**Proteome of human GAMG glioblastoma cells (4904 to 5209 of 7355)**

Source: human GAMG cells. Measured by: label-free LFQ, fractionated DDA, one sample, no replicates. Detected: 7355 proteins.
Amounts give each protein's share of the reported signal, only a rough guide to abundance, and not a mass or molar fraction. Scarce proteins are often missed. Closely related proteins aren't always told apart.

gene	name	abundance (ppm)
GFER	FAD-linked sulfhydryl oxidase ALR	8.6
MED25	Mediator of RNA polymerase II transcription subunit 25	8.6
HEXA	Beta-hexosaminidase subunit alpha	8.6
SERINC3	Serine incorporator 3	8.6
RESDA1	Cadherin EGF LAG seven-pass G-type receptor 3	8.6
TNFAIP8	Tumor necrosis factor alpha-induced protein 8	8.6
INPP4A	Inositol polyphosphate-4-phosphatase type I A	8.6
PRRC2B	Protein PRRC2B	8.6
TMEM131	Transmembrane protein 131	8.6
SNX30	Sorting nexin-30	8.6
MTMR1	Phosphatidylinositol-3-phosphate phosphatase MTMR1	8.6
NHS	Actin remodeling regulator NHS	8.6
JUN	Transcription factor Jun	8.6
OSMR	Oncostatin-M-specific receptor subunit beta	8.5
POLR3C	DNA-directed RNA polymerase III subunit RPC3	8.5
PHRF1	PHD and RING finger domain-containing protein 1	8.5
APTX	Aprataxin	8.5
NUP42	Nucleoporin NUP42	8.5
AKAP11	A-kinase anchor protein 11	8.5
HIGD1A	HIG1 domain family member 1A, mitochondrial	8.5
GCNT1	Beta-1,3-galactosyl-O-glycosyl-glycoprotein beta-1,6-N-acetylglucosaminyltransferase	8.5
NHEJ1	Non-homologous end-joining factor 1	8.5
DENND5B	DENN domain-containing protein 5B	8.5
CCDC137	Coiled-coil domain-containing protein 137	8.5
CTH	Cystathionine gamma-lyase	8.5
RAB4B	Ras-related protein Rab-4B	8.5
SLC30A7	Zinc transporter 7	8.5
CDCA7L	Cell division cycle-associated 7-like protein	8.4
CHTOP	Chromatin target of PRMT1 protein	8.4
KCTD9	BTB/POZ domain-containing protein KCTD9	8.4
CYSTM1	Cysteine-rich and transmembrane domain-containing protein 1	8.4
MAPKAPK5	MAP kinase-activated protein kinase 5	8.4
EAPP	E2F-associated phosphoprotein	8.4
APBB1	Amyloid beta precursor protein binding family B member 1	8.4
TAF10	Transcription initiation factor TFIID subunit 10	8.4
ABCB8	Mitochondrial potassium channel ATP-binding subunit	8.4
PCYOX1L	Prenylcysteine oxidase 1-like	8.3
ZNF512	Zinc finger protein 512	8.3
PANX1	Pannexin-1	8.3
PDCL	Phosducin-like protein	8.3
BACC1	BPTF-associated chromatin complex component 1	8.3
MINPP1	Multiple inositol polyphosphate phosphatase 1	8.3
TIMM10	Mitochondrial import inner membrane translocase subunit Tim10	8.3
RAB43	Ras-related protein Rab-43	8.3
Q5IBP5	non-specific serine/threonine protein kinase	8.3
ALG9	Alpha-1,2-mannosyltransferase ALG9	8.3
KAT7	Histone acetyltransferase KAT7	8.3
PIKFYVE	1-phosphatidylinositol 3-phosphate 5-kinase	8.3
TAF2	Transcription initiation factor TFIID subunit 2	8.3
WDR7	WD repeat-containing protein 7	8.3
EOGT	EGF domain-specific O-linked N-acetylglucosamine transferase	8.3
LYRM4	LYR motif-containing protein 4	8.3
CAAP1	Caspase activity and apoptosis inhibitor 1	8.3
OBSL1	Obscurin-like protein 1	8.2
POLR3D	DNA-directed RNA polymerase III subunit RPC4	8.2
CDC34	Ubiquitin-conjugating enzyme E2 R1	8.2
ACAD8	Isobutyryl-CoA dehydrogenase, mitochondrial	8.2
GDAP1	Ganglioside-induced differentiation-associated protein 1	8.2
ZFYVE1	Zinc finger FYVE domain-containing protein 1	8.2
ABHD6	Monoacylglycerol lipase ABHD6	8.2
ZMAT2	Zinc finger matrin-type protein 2	8.2
AGO1	Protein argonaute-1	8.2
ARID4B	AT-rich interactive domain-containing protein 4B	8.2
RNF7	RING-box protein 2	8.2
MIDEAS	Mitotic deacetylase-associated SANT domain protein	8.2
IRAK4	Interleukin-1 receptor-associated kinase 4	8.2
TMEM223	Transmembrane protein 223	8.1
RHBDD2	Rhomboid domain-containing protein 2	8.1
BLOC1S5	Biogenesis of lysosome-related organelles complex 1 subunit 5	8.1
COQ3	Ubiquinone biosynthesis O-methyltransferase, mitochondrial	8.1
FBXO3	F-box only protein 3	8.1
SENP1	Sentrin-specific protease 1	8.1
CCDC59	Thyroid transcription factor 1-associated protein 26	8.1
SLC30A6	Zinc transporter 6	8.1
SYF2	Pre-mRNA-splicing factor SYF2	8.1
VRK2	Serine/threonine-protein kinase VRK2	8.1
CMTM6	CKLF-like MARVEL transmembrane domain-containing protein 6	8.1
DSC2	Desmocollin-2	8.1
SLC25A20	Mitochondrial carnitine/acylcarnitine carrier protein	8.1
CACTIN	Splicing factor Cactin	8.1
PIK3R2	Phosphatidylinositol 3-kinase regulatory subunit beta	8.1
PRKACA	cAMP-dependent protein kinase catalytic subunit alpha	8.1
SDHAF2	Succinate dehydrogenase assembly factor 2, mitochondrial	8.1
ITGA11	Integrin alpha-11	8
NARS		8
ZNF217	Zinc finger protein 217	8
RUNX2	Runt-related transcription factor 2	8
RAB4A	Ras-related protein Rab-4A	8
PTPN9	Tyrosine-protein phosphatase non-receptor type 9	8
SIGMAR1	Sigma non-opioid intracellular receptor 1	8
TMEM120A	Transmembrane protein 120A	8
LRRC41	Leucine-rich repeat-containing protein 41	8
AGO3	Protein argonaute-3	8
KIF20B	Kinesin-like protein KIF20B	8
NMNAT1	Nicotinamide/nicotinic acid mononucleotide adenylyltransferase 1	8
TUT4	Terminal uridylyltransferase 4	8
MACROD1	ADP-ribose glycohydrolase MACROD1	8
NFIA	Nuclear factor 1 A-type	8
GALNS	N-acetylgalactosamine-6-sulfatase	8
FBXO21	F-box only protein 21	8
SPRYD7	SPRY domain-containing protein 7	8
ATXN7L3B	Ataxin-7-like protein 3B	7.9
CEP152	Centrosomal protein of 152 kDa	7.9
BIN3	Bridging integrator 3	7.9
CORO1A	Coronin-1A	7.9
LPCAT2	Lysophosphatidylcholine acyltransferase 2	7.9
CCP110	Centriolar coiled-coil protein of 110 kDa	7.9
GPT2	Alanine aminotransferase 2	7.9
MED18	Mediator of RNA polymerase II transcription subunit 18	7.9
GCAT	2-amino-3-ketobutyrate coenzyme A ligase, mitochondrial	7.9
MAPK7	Mitogen-activated protein kinase 7	7.9
PAM	Peptidyl-glycine alpha-amidating monooxygenase	7.9
PHKA2	Phosphorylase b kinase regulatory subunit alpha, liver isoform	7.9
PLEKHM2	Pleckstrin homology domain-containing family M member 2	7.9
TSR2	Pre-rRNA-processing protein TSR2 homolog	7.9
CRBN	Protein cereblon	7.9
OXNAD1	Oxidoreductase NAD-binding domain-containing protein 1	7.9
MICA	MHC class I polypeptide-related sequence A	7.9
VPS72	Vacuolar protein sorting-associated protein 72 homolog	7.9
GEMIN7	Gem-associated protein 7	7.9
B3GALT6	Beta-1,3-galactosyltransferase 6	7.9
PIP4K2A	Phosphatidylinositol 5-phosphate 4-kinase type-2 alpha	7.8
GALT	Galactose-1-phosphate uridylyltransferase	7.8
IQSEC1	IQ motif and SEC7 domain-containing protein 1	7.8
ERRFI1	ERBB receptor feedback inhibitor 1	7.8
NAGLU	Alpha-N-acetylglucosaminidase	7.8
SPIRE1	Protein spire homolog 1	7.8
APAF1	Apoptotic protease-activating factor 1	7.8
MZT2B	Mitotic-spindle organizing protein 2B	7.8
ZNF830	Zinc finger protein 830	7.8
ZNF384	Zinc finger protein 384	7.8
FAM120B	Constitutive coactivator of peroxisome proliferator-activated receptor gamma	7.8
IFT81	Intraflagellar transport protein 81 homolog	7.8
BAG4	BAG family molecular chaperone regulator 4	7.8
NAA35	N-alpha-acetyltransferase 35, NatC auxiliary subunit	7.8
HOPX	Homeodomain-only protein	7.8
EXOC6	Exocyst complex component 6	7.8
MTG1	Mitochondrial GTPase 1	7.8
SPINDOC	Spindlin interactor and repressor of chromatin-binding protein	7.8
ZCCHC17	Zinc finger CCHC domain-containing protein 17	7.8
RPP38	Ribonuclease P protein subunit p38	7.8
KIAA1671	Uncharacterized protein KIAA1671	7.8
GSTM4	Glutathione S-transferase Mu 4	7.8
DPH2	2-(3-amino-3-carboxypropyl)histidine synthase subunit 2	7.7
EPN2	Epsin 2	7.7
ATP13A3	Polyamine-transporting ATPase 13A3	7.7
LAMB2	Laminin subunit beta-2	7.7
AKAP10	A-kinase anchor protein 10, mitochondrial	7.7
BLOC1S4	Biogenesis of lysosome-related organelles complex 1 subunit 4	7.7
GM2A	Ganglioside GM2 activator	7.7
B4DQZ7	cDNA FLJ50838, highly similar to Apoptotic chromatin condensation inducer in thenucleus	7.7
FAM32A	Protein FAM32A	7.7
TSPYL1	Testis-specific Y-encoded-like protein 1	7.7
HAUS7	HAUS augmin-like complex subunit 7	7.7
INA	Alpha-internexin	7.7
PDE6D	Retinal rod rhodopsin-sensitive cGMP 3',5'-cyclic phosphodiesterase subunit delta	7.7
KNL1	Outer kinetochore KNL1 complex subunit KNL1	7.7
FZD2	Frizzled-2	7.7
NEO1	Neogenin	7.7
SLC35F2	Solute carrier family 35 member F2	7.7
CDK2AP1	Cyclin-dependent kinase 2-associated protein 1	7.7
MFGE8	Lactadherin	7.7
AFF1	AF4/FMR2 family member 1	7.6
AP4B1	AP-4 complex subunit beta-1	7.6
PIBF1	Progesterone-induced-blocking factor 1	7.6
TREX1	Three-prime repair exonuclease 1	7.6
YIPF3	Protein YIPF3	7.6
NOA1	Nitric oxide-associated protein 1	7.6
FBXW11	F-box/WD repeat-containing protein 11	7.6
CASP9	Caspase-9	7.6
INIP	SOSS complex subunit C	7.6
MED16	Mediator of RNA polymerase II transcription subunit 16	7.6
TAF6L	TAF6-like RNA polymerase II p300/CBP-associated factor-associated factor 65 kDa subunit 6L	7.6
CA12	Carbonic anhydrase 12	7.6
DHX34	Probable ATP-dependent RNA helicase DHX34	7.6
CUTC	Copper homeostasis protein cutC homolog	7.6
TMEM164	Transmembrane protein 164	7.6
CNNM4	Metal transporter CNNM4	7.6
ZC3H7B	Zinc finger CCCH domain-containing protein 7B	7.6
TANGO6	Transport and Golgi organization protein 6 homolog	7.5
CLDND1	Claudin domain-containing protein 1	7.5
VKORC1	Vitamin K epoxide reductase complex subunit 1	7.5
SULF2	Extracellular sulfatase Sulf-2	7.5
RUSC1	RUN and SH3 domain containing 1	7.5
OPA3	Optic atrophy 3 protein	7.5
PIK3R1	Phosphatidylinositol 3-kinase regulatory subunit alpha	7.5
IRF5	Interferon regulatory factor 5	7.5
RALGAPA2	Ral GTPase-activating protein subunit alpha-2	7.5
NSMCE2	E3 SUMO-protein ligase NSE2	7.5
DPH1	2-(3-amino-3-carboxypropyl)histidine synthase subunit 1	7.5
PIK3CA	Phosphatidylinositol 4,5-bisphosphate 3-kinase catalytic subunit alpha isoform	7.5
DTX2	Probable E3 ubiquitin-protein ligase DTX2	7.5
CNOT6L	CCR4-NOT transcription complex subunit 6-like	7.5
STX10	Syntaxin-10	7.5
VTI1A	Vesicle transport through interaction with t-SNAREs homolog 1A	7.5
WARS2	Tryptophan--tRNA ligase, mitochondrial	7.4
ALG11	GDP-Man:Man(3)GlcNAc(2)-PP-Dol alpha-1,2-mannosyltransferase	7.4
LGALS8	Galectin-8	7.4
LMBRD1	Lysosomal cobalamin transport escort protein LMBD1	7.4
RC3H2	Roquin-2	7.4
ZFP36L1	mRNA decay activator protein ZFP36L1	7.4
AFTPH	Aftiphilin	7.4
ETNK1	Ethanolamine kinase 1	7.4
A8K8U3	Calcium-transporting ATPase	7.4
DDX59	Probable ATP-dependent RNA helicase DDX59	7.4
PPP1R35	Protein phosphatase 1 regulatory subunit 35	7.4
LATS1	Serine/threonine-protein kinase LATS1	7.4
HOMER2	Homer protein homolog 2	7.4
ZC3H6	Zinc finger CCCH domain-containing protein 6	7.4
NDUFB8	NADH dehydrogenase [ubiquinone] 1 beta subcomplex subunit 8, mitochondrial	7.4
TRIM44	Tripartite motif-containing protein 44	7.4
CCN1	CCN family member 1	7.4
PRKCZ	Protein kinase C zeta type	7.4
APBB1IP	Amyloid beta A4 precursor protein-binding family B member 1-interacting protein	7.4
PHF2	Lysine-specific demethylase PHF2	7.3
UNK	RING finger protein unkempt homolog	7.3
KBTBD4	Kelch repeat and BTB domain-containing protein 4	7.3
CHCHD1	Small ribosomal subunit protein mS37	7.3
IAH1	Isoamyl acetate-hydrolyzing esterase 1 homolog	7.3
ANKRD39	Ankyrin repeat domain-containing protein 39	7.3
FLCN	Folliculin	7.3
TIMM23/TIMM23B	Mitochondrial import inner membrane translocase subunit Tim23	7.3
REEP3	Receptor expression-enhancing protein 3	7.3
PPP2R2D	Serine/threonine-protein phosphatase 2A 55 kDa regulatory subunit B delta isoform	7.3
MICU2	Calcium uptake protein 2, mitochondrial	7.3
PLEKHO2	Pleckstrin homology domain-containing family O member 2	7.3
YTHDF1	YTH domain-containing family protein 1	7.3
FOXP4	Forkhead box protein P4	7.3
PIGG	GPI ethanolamine phosphate transferase 2, catalytic subunit	7.3
FLVCR1	Choline/ethanolamine transporter FLVCR1	7.3
TMEM222	Transmembrane protein 222	7.2
C1orf50	Uncharacterized protein C1orf50	7.2
DHRS11	Dehydrogenase/reductase SDR family member 11	7.2
FRY	Protein furry homolog	7.2
D7PBN3	Epithelial splicing regulatory protein 1	7.2
NUMBL	Numb-like protein	7.2
POP7	Ribonuclease P protein subunit p20	7.2
SNF8	Vacuolar-sorting protein SNF8	7.2
FAM83H	Protein FAM83H	7.2
RARS2	Probable arginine--tRNA ligase, mitochondrial	7.2
UMAD1	UBAP1-MVB12-associated (UMA)-domain containing protein 1	7.2
SMG5	Nonsense-mediated mRNA decay factor SMG5	7.2
PLSCR1	Phospholipid scramblase 1	7.2
RFX5	DNA-binding protein RFX5	7.1
GPD1L	Glycerol-3-phosphate dehydrogenase 1-like protein	7.1
C1orf122	Uncharacterized protein C1orf122	7.1
DNTTIP1	Deoxynucleotidyltransferase terminal-interacting protein 1	7.1
GON7	EKC/KEOPS complex subunit GON7	7.1
SPG7	Mitochondrial inner membrane m-AAA protease component paraplegin	7.1
FAAP100	Fanconi anemia core complex-associated protein 100	7.1
TAOK2	Serine/threonine-protein kinase TAO2	7.1
SEMA3A	Semaphorin-3A	7.1
ANKIB1	Ankyrin repeat and IBR domain-containing protein 1	7.1
ARSD	Arylsulfatase D	7.1
VARS2	Valine--tRNA ligase, mitochondrial	7.1
TTPAL	Alpha-tocopherol transfer protein-like	7.1
ISCA1	Iron-sulfur cluster assembly 1 homolog, mitochondrial	7.1
MCAT	Malonyl-CoA-acyl carrier protein transacylase, mitochondrial	7.1
MIS18A	Protein Mis18-alpha	7.1
SERF2	Small EDRK-rich factor 2	7.1
ATPAF1	ATP synthase mitochondrial F1 complex assembly factor 1	7
EHBP1	EH domain-binding protein 1	7
NCOA3	Nuclear receptor coactivator 3	7
SMG7	Nonsense-mediated mRNA decay factor SMG7	7
MAP2K7	Dual specificity mitogen-activated protein kinase kinase 7	7
AP3M2	AP-3 complex subunit mu-2	7
AMN1	Protein AMN1 homolog	7
TMEM179B	Transmembrane protein 179B	7
TTL	Tubulin--tyrosine ligase	7
ELP5	Elongator complex protein 5	7
HDHD2	Haloacid dehalogenase-like hydrolase domain-containing protein 2	7
GPR89B/GPR89A	Golgi pH regulator B	7
STARD3NL	STARD3 N-terminal-like protein	7
EPB41L5	Band 4.1-like protein 5	7
KCTD15	BTB/POZ domain-containing protein KCTD15	6.9
SLC30A5	Proton-coupled zinc antiporter SLC30A5	6.9
TRMT61B	tRNA (adenine(58)-N(1))-methyltransferase, mitochondrial	6.9
DGCR8	Microprocessor complex subunit DGCR8	6.9
EIF4ENIF1	Eukaryotic translation initiation factor 4E transporter	6.9
NECTIN3	Nectin-3	6.9
ATN1	Atrophin-1	6.9
PI4K2B	Phosphatidylinositol 4-kinase type 2-beta	6.9
PTPRG	Receptor-type tyrosine-protein phosphatase gamma	6.9
SPNS1	Protein spinster homolog 1	6.9
DHX32	Putative pre-mRNA-splicing factor ATP-dependent RNA helicase DHX32	6.9
CRYBG3	Very large A-kinase anchor protein	6.9
TADA2B	Transcriptional adapter 2-beta	6.9
HYCC1	Hyccin	6.9
TBC1D2	TBC1 domain family member 2A	6.9
ATF7IP	Activating transcription factor 7-interacting protein 1	6.9
THNSL1	Threonine synthase-like 1	6.9
REPIN1	DNA-binding protein REPIN1	6.8
TMSB15A/TMSB15B	Thymosin beta-15A	6.8
STK17A	Serine/threonine-protein kinase 17A	6.8
NBAS	NBAS subunit of NRZ tethering complex	6.8
SLC2A6	Solute carrier family 2, facilitated glucose transporter member 6	6.8
FBXO11	F-box only protein 11	6.8
SAMD4B	Protein Smaug homolog 2	6.8
INTS8	Integrator complex subunit 8	6.8
KCNMA1	Calcium-activated potassium channel subunit alpha-1	6.8
CEP112	Centrosomal protein of 112 kDa	6.8
SIKE1	Suppressor of IKBKE 1	6.8
PRPF38B	Pre-mRNA-splicing factor 38B	6.8
TBC1D8	TBC1 domain family member 8	6.8
CHCHD6	MICOS complex subunit MIC25	6.8
CDAN1	Codanin-1	6.8